Title: mreB (Cell shape-determining protein MreB) in Bacteroides thetaiotaomicron

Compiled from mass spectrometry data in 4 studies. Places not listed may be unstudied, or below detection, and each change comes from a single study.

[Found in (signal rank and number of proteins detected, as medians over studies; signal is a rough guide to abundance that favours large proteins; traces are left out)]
cultured cells; rank 250 of 2000 (3 studies, 240 to 340)
cultured cells (Bacteroides thetaiotaomicron with Agathobacter rectalis); rank 260 of 2000 (1 study)

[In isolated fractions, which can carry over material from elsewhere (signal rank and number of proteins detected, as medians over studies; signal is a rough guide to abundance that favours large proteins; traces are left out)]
cultured cells, membranes; rank 260 of 3200 (1 study)

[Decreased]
rokA (glucokinase) deletion vs wild type, in whole cells of Bacteroides thetaiotaomicron VPI-5482: 1.6x (n=5)